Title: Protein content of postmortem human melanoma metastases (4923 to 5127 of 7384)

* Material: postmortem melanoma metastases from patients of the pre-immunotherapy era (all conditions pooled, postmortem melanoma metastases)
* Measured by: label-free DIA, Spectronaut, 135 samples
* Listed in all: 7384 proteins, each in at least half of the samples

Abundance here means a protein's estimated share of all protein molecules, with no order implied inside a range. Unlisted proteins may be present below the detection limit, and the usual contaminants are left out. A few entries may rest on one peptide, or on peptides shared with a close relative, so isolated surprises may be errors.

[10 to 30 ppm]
Gene	Protein id
AACS	Q86V21
AAK1	Q2M2I8
AATF	Q9NY61
ABCC1	P33527
ABI2	Q9NYB9
ADIPOQ	Q15848
AFG2A	Q8NB90
AGO1	Q9UL18
ALG8	Q9BVK2
ALG9	Q9H6U8
ALPL	P05186
ANK3	Q12955
APH1A	Q96BI3
APH1B	Q8WW43
ARHGAP12	Q8IWW6
ARHGEF18	Q6ZSZ5
ARMC6	Q6NXE6
ARMC8	Q8IUR7
ARMC9	Q7Z3E5
ASCC2	Q9H1I8
ATM	Q13315
ATP11B	Q9Y2G3
BLOC1S4	Q9NUP1
BOD1L1	Q8NFC6
BRAF	P15056
BYSL	Q13895
C1RL	Q9NZP8
CD40	P25942
CD99L2	Q8TCZ2
CDC23	Q9UJX2
CENPB	P07199
CHCHD1	Q96BP2
CHCHD6	Q9BRQ6
CHN1	P15882
CLDND1	Q9NY35
COG3	Q96JB2
COPS9	Q8WXC6
COQ7	Q99807
CPD	O75976
CSNK1E	P49674
CWC22	Q9HCG8
CWC27	Q6UX04
CYP51A1	Q16850
DDX41	Q9UJV9
DDX60	Q8IY21
DHPS	P49366
DNAAF10	Q96MX6
DOCK10	Q96BY6
DOCK9	Q9BZ29
DPH5	Q9H2P9
DTNBP1	Q96EV8
DUSP12	Q9UNI6
EIF2D	P41214
ENOSF1	Q7L5Y1
EPN2	O95208
EXD2	Q9NVH0
FAM234A	Q9H0X4
FBXL20	Q96IG2
FGD4	Q96M96
FNDC3B	Q53EP0
FXN	Q16595
GADD45GIP1	Q8TAE8
GALC	P54803
GATB	O75879
GPKOW	Q92917
GRK2	P25098
GTF2E1	P29083
GTF2H2	Q13888
HAX1	O00165
HDAC3	O15379
HPF1	Q9NWY4
HSD17B2	P37059
HTT	P42858
ICMT	O60725
IFT56	A0AVF1
IL4I1	Q96RQ9
INPP5D	Q92835
INTS14	Q96SY0
INTS4	Q96HW7
ITM2B	Q9Y287
IVNS1ABP	Q9Y6Y0
JUP	P14923
KIAA1191	Q96A73
KIF4A	O95239
KIFBP	Q96EK5
KNOP1	Q1ED39
KYAT3	Q6YP21
L3HYPDH	Q96EM0
LAMA2	P24043
LLGL1	Q15334
LRRC40	Q9H9A6
LY75	O60449
MAP3K2	Q9Y2U5
MAPDA	Q6DHV7
MAPKAPK3	Q16644
MARK2	Q7KZI7
MARVELD1	Q9BSK0
MASP1	P48740
MCUR1	Q96AQ8
METTL9	Q9H1A3
MGAT2	Q10469
MIPEP	Q99797
MKLN1	Q9UL63
MLH1	P40692
MLPH	Q9BV36
MLST8	Q9BVC4
MMP8	P22894
MON2	Q7Z3U7
MORC2	Q9Y6X9
MORC3	Q14149
MOV10	Q9HCE1
MPHOSPH10	O00566
MRPL10	Q7Z7H8
MRPL14	Q6P1L8
MTMR6	Q9Y217
MTOR	P42345
MTX3	Q5HYI7
MYD88	Q99836
MZT1	Q08AG7
NAA20	P61599
NACC1	Q96RE7
NAGLU	P54802
NBEAL1	Q6ZS30
NCF1	P14598
NCF4	Q15080
NDC1	Q9BTX1
NDUFC1	O43677
NLRX1	Q86UT6
NOM1	Q5C9Z4
NPL	Q9BXD5
NUB1	Q9Y5A7
NXN	Q6DKJ4
OXNAD1	Q96HP4
P3H3	Q8IVL6
PARP14	Q460N5
PARP4	Q9UKK3
PATL1	Q86TB9
PCDHGC3	Q9UN70
PDE4DIP	Q5VU43
PGAM2	P15259
PGM2L1	Q6PCE3
PHRF1	Q9P1Y6
PHYKPL	Q8IUZ5
PIP5K1A	Q99755
PLAT	P00750
PNPLA6	Q8IY17
POLR2I	P36954
POMK	Q9H5K3
PPP4R1	Q8TF05
PREPL	Q4J6C6
PREX1	Q8TCU6
PROCR	Q9UNN8
PRPF38B	Q5VTL8
QPCT	Q16769
QRICH1	Q2TAL8
RBM15	Q96T37
RBM42	Q9BTD8
RDH13	Q8NBN7
RGL2	O15211
RNASE4	P34096
RNF121	Q9H920
RNF170	Q96K19
SAMD4B	Q5PRF9
SARM1	Q6SZW1
SCRN3	Q0VDG4
SELENOP	P49908
SELENOS	Q9BQE4
SERPINA7	P05543
SLC1A4	P43007
SLC25A10	Q9UBX3
SLC27A4	Q6P1M0
SLC30A1	Q9Y6M5
SLC39A11	Q8N1S5
SMAD1	Q15797
SMNDC1	O75940
SPATA20	Q8TB22
SRD5A3	Q9H8P0
SS18	Q15532
STX10	O60499
STX18	Q9P2W9
SUMF1	Q8NBK3
SUOX	P51687
SYNE3	Q6ZMZ3
TASOR	Q9UK61
TBC1D23	Q9NUY8
TBC1D4	O60343
TFB1M	Q8WVM0
TGFBRAP1	Q8WUH2
TIMM17B	O60830
TMEM179B	Q7Z7N9
TMEM63B	Q5T3F8
TMF1	P82094
TMT1B	Q6UX53
TRAF4	Q9BUZ4
TUBGCP2	Q9BSJ2
USP39	Q53GS9
VPS37B	Q9H9H4
WDR4	P57081
ZCCHC17	Q9NP64
ZFYVE16	Q7Z3T8
ZFYVE19	Q96K21
ZMYM2	Q9UBW7
ZNF24	P17028
ZNF260	Q3ZCT1
ZNF800	Q2TB10